# C1R complement subcomponent C1r, Sus scrofa

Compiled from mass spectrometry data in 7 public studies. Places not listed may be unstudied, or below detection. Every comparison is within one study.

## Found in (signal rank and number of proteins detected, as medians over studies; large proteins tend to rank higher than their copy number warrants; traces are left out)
blood plasma [no. 93 of 1000 (1 study)]
cerebrospinal fluid [no. 110 of 740 (1 study)]
blood serum [no. 120 of 320 (1 study)]
lung [no. 2300 of 6100 (1 study)]
pituitary gland [no. 3400 of 6400 (1 study)]
right atrium [no. 3000 of 5200 (1 study)]
left atrium [no. 3300 of 5200 (1 study)]
left ventricle [no. 3300 of 5000 (1 study)]
caudate nucleus [no. 3400 of 5100 (1 study)]
right ventricle [no. 3500 of 5000 (1 study)]

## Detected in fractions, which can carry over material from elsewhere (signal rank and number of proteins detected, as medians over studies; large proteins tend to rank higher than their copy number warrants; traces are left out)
blood plasma, depleted of abundant proteins [no. 120 of 1100 (1 study)]

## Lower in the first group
blood plasma of female Yorkshire pigs depleted of abundant proteins, 36 h into the experiment | abdominal sepsis with early APRV vs sham laparotomy | 3-fold (n=4)